== Polar metabolites in Prochlorococcus MED4 cultures 36 h after high-dose P-SSP7 infection versus uninfected cultures ==

Non-axenic Prochlorococcus MED4 cultures were inoculated with the T7-like cyanophage P-SSP7 at about 0.7 phage per host cell and compared with uninfected cultures 36 h later. Cells collected on filters were extracted and polar metabolites measured by HILIC LC-MS in negative mode. Lytic phage infection diverts host carbon and energy toward virion production and eventually lyses the cells.

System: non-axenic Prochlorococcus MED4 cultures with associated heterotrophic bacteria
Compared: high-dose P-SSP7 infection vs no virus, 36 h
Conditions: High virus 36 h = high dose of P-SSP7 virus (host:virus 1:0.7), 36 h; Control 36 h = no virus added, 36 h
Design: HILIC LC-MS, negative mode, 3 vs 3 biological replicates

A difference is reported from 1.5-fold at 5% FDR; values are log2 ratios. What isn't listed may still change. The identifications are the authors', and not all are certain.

Of 14 compounds tested, none was higher and 5 lower in “High virus 36 h” than in “Control 36 h”.

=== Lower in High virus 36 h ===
metabolite	log2 fold change	consistent replicates
Sucrose	-8.0	2/2
AMP	-5.1	3/3
UDP-N-acetylglucosamine	-2.9	3/3
N-Acetylglutamic acid	-2.4	3/3
Fructose 6-phosphate	-2.0	3/3

Sucrose falls most steeply, by more than 200-fold. AMP, UDP-N-acetylglucosamine, N-acetylglutamic acid and fructose 6-phosphate are also lower, pointing to depletion of sugar, nucleotide and amino-sugar pools. The cultures contain heterotrophic bacteria, and the loss of lysed host cells shifts the make-up of the community.